**SLC6A15 (Sodium-dependent neutral amino acid transporter B(0)AT2), Homo sapiens [Q9H2J7]**

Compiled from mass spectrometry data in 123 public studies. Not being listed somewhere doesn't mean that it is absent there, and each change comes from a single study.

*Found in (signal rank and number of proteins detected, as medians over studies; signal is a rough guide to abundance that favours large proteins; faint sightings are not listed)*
* cultured breast cell line	rank 2200 of 6900 (1 study)
* medulloblastoma	rank 2700 of 7200 (1 study)
* iPSC-derived retinal pigment epithelium	rank 2900 of 7600 (1 study)
* HT-1080 cells	rank 3200 of 8500 (2 studies, 2600 to 3800)
* MAST109 cells	rank 3300 of 8700 (1 study)
* HEK293 Flp-In cells	rank 3300 of 8400 (1 study)
* HD-MB03 cells	rank 2400 of 4300 (2 studies, 2300 to 2400)
* Mast97 cells	rank 3400 of 8700 (1 study)
* Flp-In T-REx 293 cells	rank 3400 of 8300 (1 study)
* retinal pigment epithelium	rank 3200 of 7100 (1 study)
* HEK293T cells (Homo sapiens with Severe acute respiratory syndrome coronavirus 2)	rank 2700 of 5200 (1 study)
* N/TERT-1 keratinocytes	rank 3100 of 6900 (1 study)
* induced neurons	rank 3500 of 7600 (1 study)
* MEL202 R625G-DEG cells	rank 3600 of 7900 (1 study)
* HEK293T cells	rank 3300 of 6700 (20 studies, middle half 2900 to 3700)
* SK-MEL-2 cells	rank 3700 of 8000 (1 study)
* K029A cells	rank 3300 of 6300 (1 study)
* Huh7 xenograft tumor (Homo sapiens with Mus musculus)	rank 2800 of 4400 (1 study)
* Ewing sarcoma cells	rank 3700 of 7300 (1 study)
* SK-MEL-147 cells	rank 3800 of 8000 (1 study)
* KCNR cells	rank 4000 of 8700 (1 study)
* T-REx-293 cells	rank 3700 of 7100 (2 studies, 3000 to 4300)
* 293T cells	rank 3200 of 5400 (2 studies, 2000 to 4400)
* cholangiocytes	rank 3800 of 7500 (1 study)
* A375 cells	rank 3800 of 6900 (4 studies, 2600 to 5100)
* 1321N1 cells	rank 4700 of 11000 (1 study)
* HEK293 cells	rank 3900 of 7100 (24 studies, middle half 3000 to 4500)
* BE(2)-C cells	rank 3600 of 5400 (2 studies, 2000 to 5200)
* U-87 MG cells	rank 4200 of 7400 (1 study)
* A549-ACE2 cells (Homo sapiens with Severe acute respiratory syndrome coronavirus 2)	rank 3600 of 5200 (1 study)
* MCF10A cells	rank 4300 of 7400 (3 studies, 3200 to 5200)
* D283 Med cells	rank 4900 of 9600 (1 study)
* 293T cells (Homo sapiens with Severe acute respiratory syndrome coronavirus 2)	rank 4400 of 7600 (1 study)
* A375R cells	rank 3800 of 5600 (1 study)
* BLM cells	rank 4600 of 7700 (1 study)
* prefrontal cortex	rank 5000 of 8500 (1 study)
* HepG2 cells	rank 5000 of 8200 (1 study)
* Flp-In 293 cells	rank 4900 of 7700 (1 study)
* SK-MEL-28 cells	rank 5900 of 11000 (1 study)
* hippocampal graft (Homo sapiens with Mus musculus)	rank 5000 of 7600 (1 study)
* WM239A cells	rank 4900 of 7200 (1 study)
* KYSE-270 cells	rank 5300 of 8300 (1 study)
* urothelial cells (Homo sapiens with BK polyomavirus)	rank 5300 of 7500 (1 study)
* MDA-MB-468 cells	rank 6900 of 11000 (1 study)

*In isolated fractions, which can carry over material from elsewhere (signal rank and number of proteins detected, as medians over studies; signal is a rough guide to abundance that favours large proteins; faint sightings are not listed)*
* T128 cells, cell surface	rank 130 of 2800 (1 study)
* HEK293T cells, SEC61b-positive ER membrane vesicles	rank 350 of 1700 (1 study)
* OVCAR-8 cells, cell surface	rank 320 of 1300 (1 study)
* HEK293T cells, lysosomes	rank 460 of 2700 (1 study)
* HEK293T cells, extracellular vesicles	rank 600 of 3400 (2 studies, 180 to 1000)
* HEK293T cells, REEP5-positive ER membrane vesicles	rank 770 of 3700 (1 study)
* NGP cells, plasma membrane	rank 1100 of 5500 (1 study)
* HEK293T cells, microsomes	rank 1200 of 5600 (1 study)
* metastatic melanoma tissue, extracellular vesicles	rank 1700 of 6000 (1 study)

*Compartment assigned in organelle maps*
* plasma membrane	HEK293 cells

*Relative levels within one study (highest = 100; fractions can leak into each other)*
* skin cancer cell lines 100, autonomic ganglia cancer cell lines 48, bone cancer cell lines 47, soft tissue cancer cell lines 45, down to pleura cancer cell lines 6
* HCC1569 cells 100, BT-549 cells 78, SK-BR-3 cells 57, HCC1937 cells 31, down to HCC1954 cells 23
* SUM149PT cells 100, HCC1143 cells 68, HCC38 cells 57, BT-20 cells 37, down to CAL-51 cells 24
* BT-549 cells 100, HCC2157 cells 73, HCC1599 cells 66, HCC1937 cells 17, down to MDA-MB-231 cells 12
* HEK293T cells 100, SK-N-AS cells 56, CAL-33 cells 49, Jurkat cells 7
* SK-MEL-2 cells 100, SK-MEL-147 cells 89, BLM cells 56, LPS141 cells 29
* fractions of HEK293T cells: REEP5-positive ER membrane vesicles 100, microsomes 41, whole 11
* fractions of HEK293T cells: SEC61b-positive ER membrane vesicles 100, microsomes 38, whole 16

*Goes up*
* LPS (24 h) vs untreated, in differentiated polarized monolayers of human ARPE-19 cells: 2× (n=3)
* Torin vs DMSO, in cultured human cells (FamC set): 1.3× (n=4)
* Torin plus ATR inhibitor vs Torin alone, in cultured human cells (FamC set): 1.7× (n=4)
* Torin plus ATR inhibitor vs Torin alone, in cultured human cells (FamB set): 2.3× (n=4)
* ATP5MG-tFT expression vs no fusion protein, in human HEK293 Flp-In T-REx cells: quantified only in ATP5MG-tFT (n=4)
* replicative senescent vs proliferative, in NP-40-soluble fraction of human IMR90 lung fibroblasts: quantified only in Senescent (n=4)
* replicative senescent vs proliferative, both ATP-supplemented, in NP-40-soluble fraction of human IMR90 lung fibroblasts: quantified only in Senescent ATP (n=4)
* replicative senescence vs proliferative cells, in human IMR90 lung fibroblasts: quantified only in Senescent (n=4)
* replicative senescence vs proliferative, in human IMR90 lung fibroblasts: quantified only in Senescent (n=4)
* replicative senescence vs proliferative, both treated with 8 uM Bortezomib for 4 h, in human IMR90 lung fibroblasts: quantified only in Senescent + Bortezomib (n=4)
* day 7 of neuronal induction vs undifferentiated iPSCs, in human iPSC-derived cells carrying doxycycline-inducible NGN2, cultured feeder-free: 14× (n=3)
* day 14 of neuronal induction vs undifferentiated iPSCs, in human iPSC-derived cells carrying doxycycline-inducible NGN2, cultured feeder-free: 13× (n=3)
* day 7 of neuronal differentiation vs undifferentiated iPSCs, in human KOLF2.1J iPSCs differentiated into neurons in culture: 3.5× (n=5)
* day 10 of neuronal differentiation vs undifferentiated iPSCs, in human KOLF2.1J iPSCs differentiated into neurons in culture: 2.3× (n=5)
* day 14 of neuronal differentiation vs undifferentiated iPSCs, in human KOLF2.1J iPSCs differentiated into neurons in culture: 1.9× (n=5)
* day 1 vs day 0 of doxycycline-induced NGN3 differentiation, in human NGN3-inducible iPSC-derived neurons (NGN3m line) differentiated in culture: quantified only in Day 1 (n=3)
* IFN-γ (48 h) vs no IFN-γ, both with negative control siRNA, in human NCI-H1944 lung adenocarcinoma cells: 2.3× (n=3)
* IFN-γ (48 h) vs no IFN-γ, both with PTP4A1 siRNA, in human NCI-H1944 lung adenocarcinoma cells: 2.4× (n=3)
* differentiation for 10 days vs undifferentiated, wild type, in human SH-SY5Y neuroblastoma cells: 2.3× (n=3)
* CDS2 knockout vs control sgRNA, in human SK-MEL-2 melanoma cells: 2.1× (n=4)

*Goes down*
* BRAF-inhibitor-resistant A375R vs parental A375, both DMSO-treated, in BRAF-inhibitor-resistant human A375R melanoma cells selected with PLX4032 vs human A375 melanoma cells: 1.6× (n=4)
* bleomycin (60 ug/mL, 72 h) vs DMSO control, in human A549 lung adenocarcinoma cells: 2.1× (n=5)
* BI03058451 (1 µM, 24 h) vs DMSO, in human HEK293 cells: 1.3× (n=3)
* cycloheximide (100 µg/ml, 24 h) vs DMSO, in human HEK293 cells: 1.3× (n=3)
* CC-885 (1 µM, 24 h) vs DMSO, in human HEK293 cells: 1.3× (n=3)
* COX6B1 knockout vs wild type, in human HEK293 cells: 2× (n=3)
* ATPAF1, ATPAF2 and FMC1 triple knockout vs wild type, in mitoplasts from human HEK293 cells: 1.8× (n=2)
* MLN4924 (2 µM, 24 h) vs DMSO, in human HEK293T cells: 1.6× (n=3)
* chronic heat stress 39 °C for 4 days vs 37 °C, Hsp90α knockout, in human HEK293T cells: 3.1× (n=3)
* chronic heat stress 39 °C for 4 days vs 37 °C, Hsp90β knockout, in human HEK293T cells: 1.7× (n=3)
* TSPAN2 overexpression vs CD63 overexpression, in extracellular vesicles from human HEK-293T cells: 1.5× (n=3)
* MLN4924 vs DMSO in cysteine-free medium, in human HEK293T cells: 1.5× (n=4)
* day 2 vs day 0 of neuronal differentiation, in H9 human embryonic stem cells differentiating into induced neurons by NGN2 induction: 4× (n=2)
* day 4 vs day 0 of neuronal differentiation, in H9 human embryonic stem cells differentiating into induced neurons by NGN2 induction: 8.3× (n=2)
* day 6 vs day 0 of neuronal differentiation, in H9 human embryonic stem cells differentiating into induced neurons by NGN2 induction: 6.3× (n=2)
* day 8 vs day 0 of neuronal differentiation, in H9 human embryonic stem cells differentiating into induced neurons by NGN2 induction: 5.1× (n=2); this study has 2 more such comparisons
* day 3 of neuronal differentiation vs undifferentiated iPSCs, in human KOLF2.1J iPSCs differentiated into neurons in culture: 1.9× (n=5)
* HSV-1 (MOI 0.1, 5 days) vs mock infection, in human iPSC-derived (KOLF2.1J) neurons differentiated for 21 days: quantified only in mock 5 d (n=3)
* 12 h after enzymatic dissociation vs undissociated monolayer, in human induced pluripotent stem cell-derived retinal pigment epithelium monolayers: 1.8× (n=3)
* 48 h after enzymatic dissociation vs undissociated monolayer, in human induced pluripotent stem cell-derived retinal pigment epithelium monolayers: 1.9× (n=3)

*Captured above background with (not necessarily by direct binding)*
* mycBirA*-Rab11a vs mycBirA* alone, in streptavidin pull-downs from human A2780 ovarian cancer cells expressing mycBirA*: quantified only in Rab11a (n=4)
* mycBirA*-Rab25 vs mycBirA* alone, in streptavidin pull-downs from human A2780 ovarian cancer cells expressing mycBirA*: quantified only in Rab25 (n=4)
* HA-SARS-CoV-2 NSP6 pull-down vs control pull-down, in anti-HA pull-downs from human A549 cells expressing HA-tagged viral proteins: quantified only in SARS2 NSP6 (n=4)
* anti-PD-L1 proximity biotinylation pull-down vs IgG1 isotype control, in streptavidin pull-downs of surface proximity-biotinylated proteins from human BLM melanoma cells: 3.3× (n=3)
* biotin vs no biotin in MyrPalm-BirA* cells, in streptavidin pull-downs from sucrose-gradient fractions of human cells expressing MyrPalm-BirA*: quantified only in MyrPalm plus biotin (n=3)
* MyrPalm-BirA* with biotin vs non-targeted BirA*, in streptavidin pull-downs from sucrose-gradient fractions of human cells expressing MyrPalm-BirA* vs streptavidin pull-downs from sucrose-gradient fractions of human cells expressing BirA*: quantified only in MyrPalm plus biotin (n=2)
* FLAG-ACAD11 pull-down vs empty vector control pull-down, in anti-FLAG pull-downs from human HEK293 cells: 11× (n=5)
* Kir2.1 wild-type BioID vs transmembrane control BioID, in BirA*-FLAG bait BioID streptavidin pull-downs from human Flp-In T-REx 293 cells: 3.1× (n=3)
* Kir2.1 Δ314-315 mutant BioID vs transmembrane control BioID, in BirA*-FLAG bait BioID streptavidin pull-downs from human Flp-In T-REx 293 cells: 3.3× (n=3)
* EPHB6-BirA*-FLAG pull-down vs YFP-BirA*-FLAG control, in streptavidin pull-downs from human Flp-In T-REx HEK293 cells expressing BirA* fusion proteins, treated with tetracycline and biotin: 18× (n=3)
* APEX2-CFTR WT pull-down vs non-transfected cells, in streptavidin pull-downs of biotinylated proteins from human HEK293 cells: quantified only in APEX2-CFTR WT (n=3)
* TurboID-CFTR WT pull-down vs non-transfected cells, in streptavidin pull-downs of biotinylated proteins from human HEK293 cells: quantified only in TurboID-CFTR WT (n=4)
* EGFP-MAST1 truncation mast27 pull-down vs EGFP alone, in GFP-Trap pull-downs from human HEK293 cells overexpressing EGFP-tagged constructs: quantified only in MAST1 trunc 27 (n=3)
* EGFP-MAST1 truncation mast116 pull-down vs EGFP alone, in GFP-Trap pull-downs from human HEK293 cells overexpressing EGFP-tagged constructs: quantified only in MAST1 trunc 116 (n=3)
* EGFP-MAST1 truncation mast168 pull-down vs EGFP alone, in GFP-Trap pull-downs from human HEK293 cells overexpressing EGFP-tagged constructs: quantified only in MAST1 trunc 168 (n=3)
* biotinylated glycoproteins vs non-biotinylated background, parental cells, in cell surface of human 293T cells: 100× (n=4)
* biotinylated glycoproteins vs non-biotinylated background, TECPR2 mutant cells, in cell surface of human 293T cells: 45× (n=4)
* ZDHHC20(Y181G) vs wild-type ZDHHC20, both labelled with 18-Bz probe, in probe-labelled, click-enriched proteins from human HEK293T cells overexpressing ZDHHC20: quantified only in Y181G mutant (n=4)
* ZDHHC7(L57G) vs wild-type ZDHHC7, both labelled with 20-Bz probe, in probe-labelled, click-enriched proteins from human HEK293T cells overexpressing ZDHHC7: quantified only in L57G mutant (n=4)
* endosome APEX2 (2xFYVE) vs cytosolic APEX2 (NES), in streptavidin pull-downs of APEX2-biotinylated proteins from human HEK293T cells: 2.9× (n=3)
* late endosome/lysosome APEX2 (LAMTOR1) vs cytosolic APEX2 (NES), in streptavidin pull-downs of APEX2-biotinylated proteins from human HEK293T cells: 4.9× (n=3)
* FLAG-USP19 pull-down vs FLAG-MXRA8 pull-down, in anti-FLAG pull-downs from human HEK293T cells: 2.4× (n=4)
* PLD3-FLAG pull-down vs untagged PLD3 control, in anti-FLAG pull-downs from human HEK293T cells co-expressing PLD3 and FICD: quantified only in PLD3-FLAG bait (n=3)
* TurboID-TMEM120A vs TurboID-NES, in streptavidin pull-downs from ER membrane fractions of human HEK293T cells treated with oleic acid: 17× (n=3)
* EPHA2-BirA*-FLAG BioID vs YFP-BirA*-FLAG control, in streptavidin pull-downs from human HEK293 T-REx cells expressing BirA*-FLAG fusions, induced with tetracycline and treated with biotin: 19× (n=3)

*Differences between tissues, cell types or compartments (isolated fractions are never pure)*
* microsomes vs cell lysate, in human HEK293T cells expressing cleavable epitope-tagged REEP5: 3× higher (n=3)
* microsomes vs cell lysate, in human HEK293T cells expressing cleavable epitope-tagged SEC61b: 2.2× higher (n=3)
* hiPS cells vs HEK293 cells, both carrying inducible KRAB-dCas9, in Homo sapiens: 13× lower (n=3)

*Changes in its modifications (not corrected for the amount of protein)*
* S683 phosphorylation (Q9H2J7): 14H SGK inhibitor vs DMSO, both with IGF1, in human HEK293 cells: 2.2× lower (n=3)
* S687 phosphorylation (Q9H2J7): 14H SGK inhibitor vs DMSO, both with IGF1, in human HEK293 cells: 1.9× lower (n=3)
* S687 phosphorylation (Q9H2J7): USP7 inhibitor (2 h) vs untreated, in human retinal pigment epithelial cells: 2× lower (n=3)
* S687 phosphorylation (Q9H2J7): USP7 inhibitor (4 h) vs untreated, in human retinal pigment epithelial cells: 1.9× lower (n=2)
* S687 phosphorylation (Q9H2J7): okadaic acid vs untreated, in human retinal pigment epithelial cells: 1.8× lower (n=3)
* S699 phosphorylation (Q9H2J7): SARS-CoV-2 infection (24 h) vs mock, in human A549-ACE2 cells: 2.9× higher (n=3)